## Chlorocebus sabaeus Cilia and flagella associated protein 20 (CFAP20) [A0A0D9QXL3]

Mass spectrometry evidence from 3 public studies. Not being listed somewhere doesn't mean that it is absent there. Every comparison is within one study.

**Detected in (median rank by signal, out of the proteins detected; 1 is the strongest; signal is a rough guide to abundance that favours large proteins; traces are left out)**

COS-7 cells	#2200 of 7900 (1 study)
Vero E6 cells	#3200 of 6100 (1 study)
Vero E6 cells (Chlorocebus sabaeus with Severe acute respiratory syndrome coronavirus 2)	#3000 of 5300 (2 studies, 2700 to 3200)